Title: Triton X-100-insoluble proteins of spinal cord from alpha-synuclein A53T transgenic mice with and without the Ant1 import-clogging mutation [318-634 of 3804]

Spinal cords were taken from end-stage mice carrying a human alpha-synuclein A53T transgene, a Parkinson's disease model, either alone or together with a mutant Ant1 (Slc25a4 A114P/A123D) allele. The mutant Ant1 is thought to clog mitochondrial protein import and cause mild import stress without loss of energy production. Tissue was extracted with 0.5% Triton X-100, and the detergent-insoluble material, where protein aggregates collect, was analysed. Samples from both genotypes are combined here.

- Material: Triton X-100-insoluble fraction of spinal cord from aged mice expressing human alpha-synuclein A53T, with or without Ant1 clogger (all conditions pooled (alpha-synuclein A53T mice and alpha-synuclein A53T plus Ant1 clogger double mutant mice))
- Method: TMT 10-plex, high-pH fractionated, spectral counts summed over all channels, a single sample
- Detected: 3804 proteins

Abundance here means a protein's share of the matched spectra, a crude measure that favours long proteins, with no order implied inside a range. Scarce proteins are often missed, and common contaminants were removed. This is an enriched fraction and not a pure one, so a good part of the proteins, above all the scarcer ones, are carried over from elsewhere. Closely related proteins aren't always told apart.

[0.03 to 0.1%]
- Aak1	annotated in: cell membrane and membrane
- Ablim1	annotated in: cytoplasm and cytoskeleton
- Ablim2	annotated in: cytoplasm
- Acan	annotated in: secreted and extracellular space
- Acat1	annotated in: mitochondrion
- Acot7	annotated in: cytoplasm and cytosol
- Acsl6	annotated in: mitochondrion and peroxisome
- Actr3	annotated in: cytoplasm and cytoskeleton
- Adam22	annotated in: cell membrane and cell projection
- Add2	annotated in: cytoplasm and cytoskeleton
- Add3	annotated in: cytoplasm and cytoskeleton
- Afdn	annotated in: cell junction and adherens junction
- Ahnak
- Ahnak2
- Akap12	annotated in: cytoplasm and cytoskeleton
- Aldh1l1	annotated in: cytoplasm and cytosol
- Anln	annotated in: nucleus and cytoplasm
- Ap2a2	annotated in: cell membrane and membrane
- Ap3b2	annotated in: cytoplasmic vesicle and clathrin-coated vesicle membrane
- Ap3d1	annotated in: cytoplasm and Golgi
- Apoe	annotated in: secreted and extracellular space
- Atad3a	annotated in: mitochondrion
- Atp1b2	annotated in: cell membrane
- Atp1b3	annotated in: apical cell membrane and basolateral cell membrane
- Atp5pd	annotated in: mitochondrion
- Atp5po	annotated in: mitochondrion
- Atp6v0c	annotated in: cytoplasmic vesicle and clathrin-coated vesicle membrane
- Atp6v1d	annotated in: membrane and cytoplasmic vesicle
- Atp6v1g2	annotated in: melanosome and cytoplasmic vesicle
- Atp8a1	annotated in: cytoplasmic vesicle and secretory vesicle
- Avil	annotated in: cytoplasm and cytoskeleton
- Bag3	annotated in: nucleus and cytoplasm
- Cacna2d1	annotated in: membrane and cell membrane
- Cadps	annotated in: synapse and cytoplasmic vesicle
- Calb2	annotated in: synapse and cell projection
- Calr	annotated in: endoplasmic reticulum and cytoplasm
- Calu	annotated in: endoplasmic reticulum and Golgi
- Camk2a	annotated in: cytoplasm and synapse
- Camk2d	annotated in: cell membrane and sarcolemma
- Capn2	annotated in: cytoplasm and cell membrane
- Capza2
- Cct2	annotated in: cytoplasm
- Cct4	annotated in: cytoplasm and melanosome
- Cct5	annotated in: cytoplasm and cytoskeleton
- Cct6a	annotated in: cytoplasm
- Cct7	annotated in: cytoplasm
- Cd109	annotated in: cell membrane
- Cd9	annotated in: cell membrane and membrane
- Cdc42bpa	annotated in: cytoplasm and cell projection
- Cdh2	annotated in: cell membrane and sarcolemma
- Chchd3	annotated in: mitochondrion and cytoplasm
- Chmp4b	annotated in: cytoplasm and cytosol
- Cit	annotated in: cytoplasm
- Ckap4	annotated in: endoplasmic reticulum and cell membrane
- Ckap5	annotated in: cytoplasm and cytoskeleton
- Clip2	annotated in: cytoplasm and cytoskeleton
- Clta	annotated in: cytoplasmic vesicle membrane and membrane
- Clu	annotated in: secreted and nucleus
- Cntn2	annotated in: cell membrane
- Cntnap2	annotated in: membrane and cell projection
- Col1a1	annotated in: secreted and extracellular space
- Col1a2	annotated in: secreted and extracellular space
- Coro1c	annotated in: cell membrane and cell projection
- Coro2b	annotated in: cytoplasm and cytoskeleton
- Cox6c	annotated in: mitochondrion
- Cox7c	annotated in: mitochondrion
- Cryab	annotated in: cytoplasm and cytosol
- Csnk2a1	annotated in: nucleus
- Ctnnd2	annotated in: nucleus and cell junction
- Cyc1	annotated in: mitochondrion
- Cycs	annotated in: mitochondrion
- Cyfip2	annotated in: cytoplasm and nucleus
- Daam2
- Dctn2	annotated in: cytoplasm and cytoskeleton
- Ddah1
- Ddb1	annotated in: cytoplasm and nucleus
- Ddx1	annotated in: nucleus and cytoplasm
- Dlg1	annotated in: cell membrane and basolateral cell membrane
- Dmtn	annotated in: cytoplasm and cytosol
- Dnaja1	annotated in: membrane and cytoplasm
- Dnaja2	annotated in: membrane
- Dnm3	annotated in: cytoplasm and cytoskeleton
- Dock9	annotated in: endomembrane system
- Dpysl3	annotated in: cytoplasm and cell projection
- Eef1a2	annotated in: endoplasmic reticulum
- Eif3b	annotated in: cytoplasm and stress granule
- Eif3c	annotated in: cytoplasm
- Enpp6	annotated in: cell membrane
- Erc2	annotated in: cytoplasm and synapse
- Fabp5	annotated in: cytoplasm and nucleus
- Farp1	annotated in: cell membrane and synapse
- Fh	annotated in: mitochondrion and cytoplasm
- Flii	annotated in: nucleus and cytoplasm
- Flnb	annotated in: cytoplasm and cell cortex
- Flot2	annotated in: cell membrane and membrane
- Fn1	annotated in: secreted and extracellular space
- Fscn1	annotated in: cytoplasm and cytosol
- Fxr1	annotated in: cytoplasm and cytoplasmic ribonucleoprotein granule
- Gdi2	annotated in: cytoplasm and membrane
- Gk	annotated in: mitochondrion and nucleus
- Gna13	annotated in: membrane and melanosome
- Gnaq	annotated in: cell membrane and Golgi
- Gnaz	annotated in: membrane
- Gpd1	annotated in: cytoplasm
- Gpd2	annotated in: mitochondrion
- Gria2	annotated in: cell membrane and postsynaptic cell membrane
- Gstp1	annotated in: cytoplasm and mitochondrion
- H1-0	annotated in: nucleus and chromosome
- Hadha	annotated in: mitochondrion
- Hadhb	annotated in: mitochondrion and endoplasmic reticulum
- Hapln1	annotated in: secreted and extracellular space
- Hapln2	annotated in: secreted and extracellular space
- Hip1	annotated in: cytoplasm and nucleus
- Hnrnpc	annotated in: nucleus
- Hnrnpdl	annotated in: nucleus and cytoplasm
- Hnrnph1	annotated in: nucleus and nucleoplasm
- Hnrnpr
- Hp1bp3	annotated in: nucleus and chromosome
- Hsp90b1	annotated in: endoplasmic reticulum and sarcoplasmic reticulum lumen
- Hspb1	annotated in: cytoplasm and nucleus
- Hsph1	annotated in: cytoplasm and nucleus
- Idh3a	annotated in: mitochondrion
- Idh3b
- Inf2	annotated in: cytoplasm and perinuclear region
- Itpr2	annotated in: endoplasmic reticulum and cytoplasmic vesicle
- Jam3	annotated in: cell membrane and cell junction
- Jup	annotated in: cell junction and adherens junction
- Kif1a	annotated in: cytoplasm and cytoskeleton
- Kif21a	annotated in: cytoplasm and cytoskeleton
- Kif5b	annotated in: cytoplasm and cytoskeleton
- Kpnb1	annotated in: cytoplasm and nucleus
- Lamb1	annotated in: secreted and extracellular space
- Lap3	annotated in: cytoplasm
- Limch1	annotated in: cytoplasm and cytoskeleton
- Lsamp	annotated in: cell membrane
- Macroh2a1	annotated in: nucleus and chromosome
- Maoa	annotated in: mitochondrion
- Map4	annotated in: cytoplasm and cytoskeleton
- Mapk8ip3	annotated in: cytoplasm and Golgi
- Mapt	annotated in: cytoplasm and cytosol
- Marcks	annotated in: cell membrane and cytoplasm
- Mecp2	annotated in: nucleus
- Mtch2	annotated in: mitochondrion
- Mtcl3	annotated in: membrane
- Mvp	annotated in: cytoplasm and nucleus
- Mycbp2	annotated in: nucleus and cell projection
- Myef2	annotated in: nucleus
- Myh11	annotated in: melanosome and cytoplasm
- Myl1
- Myl6
- Ncam2	annotated in: cell membrane
- Ncdn	annotated in: cytoplasm and cytosol
- Nckap1	annotated in: cell membrane and cell projection
- Ndufa2	annotated in: mitochondrion
- Ndufa7	annotated in: mitochondrion
- Ndufb10	annotated in: mitochondrion
- Ndufb7	annotated in: mitochondrion
- Ndufs3	annotated in: mitochondrion
- Ndufs8	annotated in: mitochondrion
- Ndufv2	annotated in: mitochondrion
- Nf1	annotated in: nucleus and nucleolus
- Nid1	annotated in: secreted and extracellular space
- Nid2	annotated in: secreted and extracellular space
- Nnt	annotated in: mitochondrion
- Npepps	annotated in: cytoplasm and cytosol
- Numa1	annotated in: nucleus and nucleoplasm
- Omg	annotated in: cell membrane
- Opa1	annotated in: mitochondrion
- P4hb	annotated in: endoplasmic reticulum and melanosome
- Padi2	annotated in: cytoplasm
- Pafah1b1	annotated in: cytoplasm and cytoskeleton
- Park7	annotated in: cell membrane and cytoplasm
- Pc	annotated in: mitochondrion
- Pdcd6ip	annotated in: cytoplasm and cytosol
- Pdia3	annotated in: endoplasmic reticulum and melanosome
- Pebp1	annotated in: cytoplasm
- Phb1	annotated in: mitochondrion and nucleus
- Phgdh
- Pkp4	annotated in: cell junction and desmosome
- Ppp1ca	annotated in: cytoplasm and nucleus
- Ppp1r12a	annotated in: cytoplasm and cytoskeleton
- Ppp1r9a
- Ppp1r9b	annotated in: cytoplasm and cytoskeleton
- Ppp2ca	annotated in: cytoplasm and nucleus
- Prdx1	annotated in: cytoplasm
- Prdx5	annotated in: mitochondrion and cytoplasm
- Prdx6	annotated in: cytoplasm and lysosome
- Prkcb	annotated in: cytoplasm and nucleus
- Prnp	annotated in: cell membrane and Golgi
- Prpf8	annotated in: nucleus
- Prune2	annotated in: cytoplasm
- Psat1
- Ptprz1	annotated in: cell membrane and secreted
- Pura	annotated in: nucleus
- Pygm
- Qdpr
- Rab3a	annotated in: cytoplasm and cytosol
- Rab7a	annotated in: cytoplasmic vesicle and phagosome membrane
- Rac1	annotated in: cell membrane and melanosome
- Rack1	annotated in: cell membrane and cytoplasm
- Ranbp2	annotated in: nucleus and nuclear pore complex
- Rap1gds1	annotated in: cytoplasm and cytosol
- Rdx	annotated in: cell membrane and cytoplasm
- Rhoa	annotated in: cell membrane and cytoplasm
- Rhog	annotated in: cell membrane
- Rpl10a	annotated in: cytoplasm
- Rpl12	annotated in: cytoplasm
- Rpl13	annotated in: cytoplasm
- Rpl21	annotated in: cytoplasm and cytosol
- Rpl23a	annotated in: cytoplasm and nucleus
- Rpl24	annotated in: cytoplasm
- Rpl27	annotated in: cytoplasm and cytosol
- Rpl30	annotated in: cytoplasm
- Rpl31	annotated in: cytoplasm
- Rpl32	annotated in: cytoplasm
- Rpl34	annotated in: cytoplasm and cytosol
- Rpl6	annotated in: cytoplasm and cytosol
- Rpl7	annotated in: cytoplasm
- Rpl7a	annotated in: cytoplasm
- Rpl8	annotated in: cytoplasm
- Rpl9	annotated in: cytoplasm
- Rpn1	annotated in: endoplasmic reticulum
- Rps10	annotated in: cytoplasm and nucleus
- Rps13	annotated in: cytoplasm and nucleus
- Rps15a	annotated in: cytoplasm and nucleus
- Rps2	annotated in: cytoplasm and nucleus
- Rps28	annotated in: cytoplasm and cytosol
- Rps6	annotated in: cytoplasm and nucleus
- Rps7	annotated in: cytoplasm and cytoskeleton
- Rps8	annotated in: cytoplasm and membrane
- Rps9	annotated in: cytoplasm and nucleus
- Rpsa	annotated in: cell membrane and cytoplasm
- Rufy3	annotated in: cytoplasm and endomembrane system
- Sacs	annotated in: cytoplasm
- Samm50	annotated in: mitochondrion and cytoplasm
- Sdha	annotated in: mitochondrion
- Sdhb	annotated in: mitochondrion
- Sema7a	annotated in: cell membrane
- Septin2	annotated in: cytoplasm and cytoskeleton
- Serpinb1a	annotated in: secreted and cytoplasm
- Sf3b3	annotated in: nucleus
- Sh3gl2	annotated in: cytoplasm and membrane
- Skp1
- Slc12a5	annotated in: cell membrane and cell projection
- Slc3a2	annotated in: apical cell membrane and cell membrane
- Slc44a1	annotated in: cell membrane and mitochondrion
- Slc4a4	annotated in: basolateral cell membrane and cell membrane
- Snap91	annotated in: cell membrane and membrane
- Snd1	annotated in: cytoplasm and nucleus
- Snph	annotated in: membrane and synapse
- Snrnp200	annotated in: nucleus
- Sod1	annotated in: cytoplasm and nucleus
- Sorbs2	annotated in: cytoplasm and perinuclear region
- Spta1	annotated in: cytoplasm and cytoskeleton
- Suclg1	annotated in: mitochondrion
- Synj1	annotated in: cytoplasm and perinuclear region
- Tagln3
- Tcp1	annotated in: cytoplasm and cytosol
- Tinagl1	annotated in: secreted
- Tln2	annotated in: cytoplasm and cell junction
- Top2b	annotated in: nucleus and nucleolus
- Tpm1	annotated in: cytoplasm and cytoskeleton
- Tppp	annotated in: Golgi and cytoplasm
- Tppp3	annotated in: cytoplasm and cytoskeleton
- Traf3	annotated in: cytoplasm and endosome
- Ttn	annotated in: cytoplasm and nucleus
- Tuba1a	annotated in: cytoplasm and cytoskeleton
- Tubb5	annotated in: cytoplasm and cytoskeleton
- Uchl1	annotated in: cytoplasm and endoplasmic reticulum
- Upf1	annotated in: cytoplasm and p-body
- Uqcrh	annotated in: mitochondrion
- Usp5	annotated in: cytoplasm and stress granule
- Vapa	annotated in: endoplasmic reticulum and cell membrane
- Vgf	annotated in: secreted and cytoplasmic vesicle
- Vwa8	annotated in: mitochondrion
- Wdr1	annotated in: cytoplasm and cytoskeleton
- Wdr7
- Ywhah	annotated in: cytoplasm

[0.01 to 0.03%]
- Agl
- Atp6v1f	annotated in: cytoplasmic vesicle and secretory vesicle
- Cap1	annotated in: cell membrane
- Caskin1	annotated in: cytoplasm
- Cdc42	annotated in: cell membrane and midbody
- Cend1	annotated in: membrane
- Cp	annotated in: secreted
- Dclk1
- Dpysl5	annotated in: cytoplasm
- Elavl2
- Erbin	annotated in: cell junction and hemidesmosome
- Erlin2	annotated in: endoplasmic reticulum
- Gltp	annotated in: cytoplasm
- Gpx4	annotated in: mitochondrion and cytoplasm
- Llgl1	annotated in: early endosome membrane and Golgi
- Me1	annotated in: cytoplasm
- Ndufa12	annotated in: mitochondrion
- Opcml
- Pcbp1	annotated in: nucleus and cytoplasm
- Plcl1	annotated in: cytoplasm
- Pllp	annotated in: membrane and cell membrane
- Ppfia3	annotated in: cytoplasm and cytoplasmic vesicle
- Prdx2	annotated in: cytoplasm
- Ptprd	annotated in: membrane
- Rab11b	annotated in: recycling endosome membrane and cytoplasmic vesicle
- Rph3a	annotated in: cytoplasmic vesicle and secretory vesicle
- Rpl13a	annotated in: cytoplasm
- Rpl26	annotated in: cytoplasm
- Rps14	annotated in: cytoplasm and nucleus
- Rps16	annotated in: cytoplasm and nucleus
- Rps24	annotated in: cytoplasm and nucleus
- Safb	annotated in: nucleus
- Sbf1	annotated in: cytoplasm and perinuclear region
- Specc1	annotated in: nucleus and membrane
- Srgap3
- Taok1	annotated in: cytoplasm
- Tpm3-rs7
- Uqcrq	annotated in: mitochondrion
- Yars1	annotated in: cytoplasm and nucleus